Proteins captured by the neocarzilin A probe NC-1 in human MDA-MB-231 breast cancer cells

Neocarzilin A is a natural product that blocks cancer cell proliferation and migration. NC-1 is a clickable alkyne analogue of it. Live MDA-MB-231 cells were treated briefly with NC-1 or with DMSO vehicle, then lysed. Probe-bound proteins were attached to biotin by click chemistry and enriched on avidin beads, so proteins that gain signal over DMSO are candidate covalent binders.

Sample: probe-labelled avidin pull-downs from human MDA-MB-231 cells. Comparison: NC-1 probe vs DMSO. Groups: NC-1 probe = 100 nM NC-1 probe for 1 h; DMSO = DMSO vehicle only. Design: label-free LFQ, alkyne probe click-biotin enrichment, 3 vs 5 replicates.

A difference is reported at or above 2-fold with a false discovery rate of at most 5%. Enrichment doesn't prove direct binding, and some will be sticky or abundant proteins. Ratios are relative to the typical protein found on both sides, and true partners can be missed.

Of 907 proteins compared, 6 were enriched.

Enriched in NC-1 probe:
• VAT1 Synaptic vesicle membrane protein VAT-1 homolog [49x, 3/3 agree]
• HMOX2 Heme oxygenase 2 [45x, 3/3 agree]
• CD44 CD44 antigen [13x, 3/3 agree]
• RTN4 Reticulon-4 [11x, 3/3 agree]
• NCEH1 Neutral cholesterol ester hydrolase 1 [3.8x, 3/3 agree]
• CKAP4 Cytoskeleton-associated protein 4 [3.5x, 3/3 agree]

The synaptic vesicle membrane protein VAT-1 homolog gives the strongest enrichment, with heme oxygenase 2 close behind. Several of the other enriched proteins (reticulon-4, CKAP4, NCEH1) sit in the endoplasmic reticulum membrane, and CD44 is a cell-surface adhesion receptor.